Glycine max LOC100788069 Methyltransferase

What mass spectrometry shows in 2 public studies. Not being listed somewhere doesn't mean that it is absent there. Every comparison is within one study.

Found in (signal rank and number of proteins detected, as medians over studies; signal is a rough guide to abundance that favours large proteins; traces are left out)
root [#1700 of 5500 (1 study)]
leaf [#3300 of 7200 (1 study)]

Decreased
flooding (2 days) vs non-flooded, in wild type [roots including hypocotyl of 4-day-old soybean seedlings, cultivar Enrei]: 1.6-fold (n=3)
flooding (2 days) vs non-flooded, in mutant line [roots including hypocotyl of 4-day-old soybean seedlings, flooding-tolerant mutant line]: 1.7-fold (n=3)